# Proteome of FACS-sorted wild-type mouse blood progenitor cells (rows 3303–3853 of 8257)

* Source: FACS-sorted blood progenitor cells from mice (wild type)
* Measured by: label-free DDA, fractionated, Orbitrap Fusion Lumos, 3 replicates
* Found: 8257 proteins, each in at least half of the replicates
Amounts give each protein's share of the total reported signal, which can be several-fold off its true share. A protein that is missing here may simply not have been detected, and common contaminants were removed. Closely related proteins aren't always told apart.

Rank	Gene	Share (ppm)
3303	Pms2	30
3304	Vps45	30
3305	Tex30	30
3306	Phf2	30
3307	Snf8	30
3308	Mccc2	30
3309	Pik3cg	30
3310	Coq9	30
3311	Spast	30
3312	Custos	30
3313	Nubpl	30
3314	Shcbp1	30
3315	Gstz1	30
3316	Kdm5c	30
3317	Gadd45gip1	30
3318	Smap1	30
3319	Haus3	30
3320	Coa7	30
3321	Baz2a	30
3322	Dnajb14	30
3323	Galnt7	30
3324	Haus4	30
3325	Hars2	30
3326	Nras	30
3327	Ndufb8	30
3328	Tubgcp3	30
3329	Nqo2	30
3330	Pdzd8	30
3331	Mrpl49	30
3332	Smim11	30
3333	Arl6ip5	30
3334	Rftn1	30
3335	Nubp2	30
3336	Wdr73	30
3337	Zc3h7a	29
3338	Spcs1	29
3339	Chmp1a	29
3340	Tst	29
3341	Slc8a1	29
3342	Cep250	29
3343	Otud6b	29
3344	Akap1	29
3345	Dctn3	29
3346	Rabgap1	29
3347	Arl1	29
3348	Lemd3	29
3349	Rad51	29
3350	Oard1	29
3351	Ldb1	29
3352	Rps6ka5	29
3353	Sde2	29
3354	Pcid2	29
3355	Gins2	29
3356	Mrpl27	29
3357	Orc1	29
3358	Fchsd2	29
3359	Vps41	29
3360	Polr3e	29
3361	Lpcat2	29
3362	Ccdc88c	29
3363	Pou2f1	29
3364	Mier1	29
3365	Pycr1	29
3366	Q3U6N9	29
3367	Sap30bp	29
3368	Pik3c3	29
3369	Hip1r	29
3370	Repin1	29
3371	Fcn2	29
3372	Commd8	29
3373	Fbxw11	29
3374	Tyw1	29
3375	Grcc10	29
3376	Fntb	29
3377	Capn2	29
3378	Tmem33	29
3379	Cep43	29
3380	Rbm33	29
3381	Ube2s	29
3382	Chmp7	29
3383	Gpkow	29
3384	Med23	29
3385	Fhl3	29
3386	Knstrn	29
3387	Dmap1	29
3388	Iqgap3	29
3389	Smc1b	29
3390	Recql	29
3391	mKIAA0687	28
3392	Zfp292	28
3393	Icam2	28
3394	Hm13	28
3395	Polr3c	28
3396	Tsc22d4	28
3397	Ctu2	28
3398	Ints5	28
3399	Cdc34	28
3400	Fiz1	28
3401	Ctc1	28
3402	Txnrd2	28
3403	Zbtb11	28
3404	Sephs2	28
3405	Msh3	28
3406	Ccz1	28
3407	Scamp2	28
3408	Pi4kb	28
3409	Ppp1r18	28
3410	Cmpk2	28
3411	Ccm2	28
3412	Adar	28
3413	Ube4a	28
3414	Rheb	28
3415	Srgap2	28
3416	Cd2bp2	28
3417	H2ac21	28
3418	Aim2	28
3419	Cetn3	28
3420	Stx5	28
3421	Tasor	28
3422	Lactb2	28
3423	Rptor	28
3424	Timm10	28
3425	Dyrk1a	28
3426	Padi2	28
3427	Acad8	28
3428	Setx	28
3429	Wdr70	28
3430	Cntrob	28
3431	Mrps26	28
3432	Sh3glb1	28
3433	Ca1	28
3434	Lage3	28
3435	Ap2s1	28
3436	Nadk	28
3437	Pstpip2	28
3438	Ldah	28
3439	Rabepk	28
3440	Vrk2	28
3441	Uck1	28
3442	Napg	28
3443	Usp1	28
3444	Toe1	28
3445	Lgals3bp	28
3446	Scfd2	28
3447	Acot13	28
3448	Pura	28
3449	Cdk2ap1	27
3450	Kmt2b	27
3451	Tpm2	27
3452	Homer3	27
3453	Cog4	27
3454	Mettl2	27
3455	Bcl7a	27
3456	Gmppa	27
3457	Hsd17b8	27
3458	Eipr1	27
3459	Pex14	27
3460	Abcc1	27
3461	Fcho1	27
3462	Cep135	27
3463	Tnrc6b	27
3464	Maea	27
3465	Scaf8	27
3466	Anapc2	27
3467	Vps50	27
3468	Ate1	27
3469	Sash1	27
3470	Commd4	27
3471	Suv39h1	27
3472	Guk1	27
3473	Pter	27
3474	Rap2c	27
3475	Faim	27
3476	Khdc4	27
3477	Dop1a	27
3478	Cog1	27
3479	Senp1	27
3480	Scd2/Scd3/Scd1	27
3481	Eml3	27
3482	Mpc2	27
3483	Vezf1	27
3484	Mib1	27
3485	Gss	27
3486	Spc24	27
3487	Mipep	27
3488	Mtcl2	27
3489	Mtch1	27
3490	Ttc4	27
3491	Acsf3	27
3492	Brat1	27
3493	Vps4a	27
3494	Cog2	27
3495	Limd1	27
3496	Mrpl14	27
3497	A0A0R4J0Y3	27
3498	Cyth4	27
3499	Srfbp1	27
3500	Gsk3a	27
3501	Nit1	27
3502	Paip1	27
3503	Crocc	27
3504	Atxn3	27
3505	Dusp12	27
3506	Hdac6	27
3507	Sap130	27
3508	Mecp2	27
3509	Tnfaip8l2	27
3510	Hgh1	27
3511	Psmg4	27
3512	Taf5	27
3513	Cxxc1	27
3514	Mrpl50	27
3515	Coasy	27
3516	Ptgr2	27
3517	Plbd2	27
3518	Nsmce2	26
3519	Pbx2	26
3520	Ckap2	26
3521	Tut7	26
3522	Gpn1	26
3523	Ifi203	26
3524	Pan3	26
3525	Cdca7l	26
3526	Znf608	26
3527	Aldh1b1	26
3528	Pde6d	26
3529	Tfap4	26
3530	Ice2	26
3531	1810030O07Rik	26
3532	Ikbkg	26
3533	Ecd	26
3534	Hspa13	26
3535	Taf10	26
3536	Arap3	26
3537	Atp6v1d	26
3538	Phactr4	26
3539	Parp9	26
3540	Vps18	26
3541	Actr1b	26
3542	Med4	26
3543	Trafd1	26
3544	Polr2j	26
3545	Xpc	26
3546	Polb	26
3547	Nfrkb	26
3548	Washc5	26
3549	Mylk	26
3550	Ncdn	26
3551	Rnf214	26
3552	Slmap	26
3553	Oxa1l	26
3554	Tmed5	26
3555	Polr3b	26
3556	Galnt2	26
3557	Fyco1	26
3558	Purb	26
3559	Phf10	26
3560	Ppm1b	26
3561	Prpf18	26
3562	Ecsit	26
3563	Pkn2	26
3564	Brd8	26
3565	Pask	26
3566	Ptk2b	26
3567	Ncaph2	26
3568	Ctnna1	26
3569	Alg2	26
3570	Sepsecs	26
3571	Gga3	26
3572	Pigt	26
3573	Washc4	26
3574	Aars2	25
3575	Morc2a	25
3576	Orc2	25
3577	Hectd4	25
3578	Nsun5	25
3579	Ctdspl2	25
3580	Sik3	25
3581	Rpp40	25
3582	Eif4e2	25
3583	Acss1	25
3584	Raf1	25
3585	Ttc9c	25
3586	Fundc2	25
3587	Sec11c	25
3588	Gsn	25
3589	Shq1	25
3590	Usp38	25
3591	Nek7	25
3592	Mbd2	25
3593	Clp1	25
3594	Mrpl24	25
3595	Dync1i1	25
3596	Prkd2	25
3597	Rragc	25
3598	Kpna6	25
3599	Med29	25
3600	Ppp2r5e	25
3601	Clybl	25
3602	Lcmt1	25
3603	Alox5	25
3604	Uap1	25
3605	Haus1	25
3606	Rigi	25
3607	Triobp	25
3608	Rabgef1	25
3609	Fech	25
3610	Wdr55	25
3611	Map3k7	25
3612	Asf1a	25
3613	Ythdc2	25
3614	Skp2	25
3615	Poll	25
3616	Cers2	25
3617	Kdm6a	25
3618	Taf9	25
3619	Clspn	25
3620	Chmp2b	25
3621	Gins3	25
3622	Nagpa	25
3623	Vps33a	25
3624	Rad18	25
3625	Supt4h1b/Supt4h1a	25
3626	Arhgap21	25
3627	Vti1b	25
3628	Taf4	25
3629	Helz2	25
3630	Cyp51a1	25
3631	Chd1l	24
3632	Slain2	24
3633	Hacd2	24
3634	Slc43a1	24
3635	Ccnk	24
3636	Mrpl53	24
3637	Akap10	24
3638	Gusb	24
3639	Polr2l	24
3640	Kifbp	24
3641	Casc3	24
3642	Dnajc5	24
3643	Vrk3	24
3644	Akr1e2	24
3645	Hmg20a	24
3646	Dnajc15	24
3647	Golim4	24
3648	Fanci	24
3649	Nanp	24
3650	QNG1	24
3651	Pmf1	24
3652	H2-K1	24
3653	Lamtor1	24
3654	Coa3	24
3655	Trappc11	24
3656	Slc22a3	24
3657	Myl12a	24
3658	Atg2b	24
3659	Faf2	24
3660	Poglut2	24
3661	Mrpl28	24
3662	Cep290	24
3663	Atr	24
3664	Ankmy2	24
3665	Znf24	24
3666	Sec11a	24
3667	Maoa	24
3668	Dhrs1	24
3669	Plcl2	24
3670	Rttn	24
3671	Synj1	24
3672	Prcc	24
3673	Qrsl1	24
3674	Papss2	24
3675	Ccnb2	24
3676	Parp14	24
3677	Wdr89	24
3678	Nfx1	24
3679	gag-pro-pol	24
3680	Stat6	24
3681	A0A0A0U6W1	24
3682	Mrpl16	24
3683	Stam	24
3684	Tmed4	24
3685	Mdp1	24
3686	Agap2	24
3687	Riok2	24
3688	Soat1	24
3689	Ctu1	24
3690	Pms1	24
3691	Smg6	24
3692	Ciao2b	24
3693	Zfx	24
3694	Gng5	24
3695	Ahdc1	24
3696	Eral1	24
3697	Q922M7	24
3698	Zfp62	24
3699	Znf260	23
3700	Kif6	23
3701	Znf281	23
3702	Cwf19l2	23
3703	Slc35a4	23
3704	Ppp2cb	23
3705	Abhd11	23
3706	Snx4	23
3707	Lias	23
3708	Pgrmc2	23
3709	Tars3	23
3710	Nipsnap2	23
3711	Mrpl23	23
3712	Ngly1	23
3713	Hsd11b1	23
3714	Qser1	23
3715	Wrnip1	23
3716	Tamm41	23
3717	Pla2g15	23
3718	Mrpl55	23
3719	Yeats4	23
3720	Tuba1c	23
3721	rp9	23
3722	N4bp1	23
3723	Gcfc2	23
3724	Ado	23
3725	Dnajc21	23
3726	Rab9a	23
3727	Gnpat	23
3728	Rapgef6	23
3729	Cdc45	23
3730	Tapbp	23
3731	Heatr6	23
3732	Odf2	23
3733	Bckdk	23
3734	Wwp2	23
3735	Ss18	23
3736	Map7	23
3737	Gins4	23
3738	Cks2	23
3739	Eci2	23
3740	Kansl2	23
3741	Ipo8	23
3742	Spg7	23
3743	Gnaq	23
3744	Rps19bp1	23
3745	Spryd4	23
3746	Brox	23
3747	Tor1aip2	23
3748	Arhgap27	23
3749	Gpsm1	23
3750	Actr5	23
3751	Rab31	23
3752	Txlng	23
3753	Aurka	23
3754	Romo1	23
3755	Fpgs	23
3756	Tubb4a	23
3757	Rnf126	23
3758	Naf1	23
3759	Pan2	23
3760	Ufsp2	23
3761	Abt1	23
3762	Napsa	23
3763	Cul7	23
3764	Gatm	23
3765	Arpc1a	22
3766	Ndufaf1	22
3767	Aldh3a2	22
3768	Adprs	22
3769	Trim24	22
3770	Sap30	22
3771	Abcd3	22
3772	Ikzf2	22
3773	Ppp1r12c	22
3774	Wdr37	22
3775	Kat8	22
3776	Kti12	22
3777	Cyp20a1	22
3778	Spty2d1	22
3779	Ear6	22
3780	Zng1	22
3781	Mpdu1	22
3782	Smyd2	22
3783	Ensa	22
3784	Mprip	22
3785	Dapp1	22
3786	Nudt2	22
3787	Trim12c	22
3788	Snca	22
3789	Ranbp10	22
3790	Epm2aip1	22
3791	Ints8	22
3792	Sumf2	22
3793	Mrps11	22
3794	Fyttd1	22
3795	Tiam1	22
3796	Patz1	22
3797	Inip	22
3798	Mrpl32	22
3799	Znf800	22
3800	Pdk1	22
3801	Marf1	22
3802	Ect2	22
3803	Ndufb1	22
3804	Atp6ap1	22
3805	Surf2	22
3806	Paxip1	22
3807	Ubn2	22
3808	Hdac3	22
3809	Stxbp3	22
3810	Gcdh	22
3811	Smn1	22
3812	Slc7a6os	22
3813	Rprd1a	22
3814	Ngp	22
3815	Phf8	22
3816	Rpap1	22
3817	Commd1	22
3818	Ddx11	22
3819	Psmc3ip	22
3820	Telo2	22
3821	Dis3l	22
3822	Mphosph8	22
3823	Rasa1	22
3824	Alkbh8	22
3825	Kansl1	22
3826	Mrpl38	22
3827	Dcun1d5	22
3828	Rel	22
3829	Tcf25	22
3830	Eef1akmt1	22
3831	Sh2b2	22
3832	Actr8	22
3833	Arhgef18	22
3834	Commd10	22
3835	Gtf2h2	21
3836	Dap	21
3837	Heatr5a	21
3838	Dock7	21
3839	Rpp25l	21
3840	Focad	21
3841	Hexim1	21
3842	Rsrc2	21
3843	Znf330	21
3844	Serinc3	21
3845	Pigk	21
3846	Ptcd2	21
3847	B3glct	21
3848	Adgrg3	21
3849	Hacd3	21
3850	Prkaca	21
3851	Tonsl	21
3852	Rwdd1	21
3853	Ppp1r2	21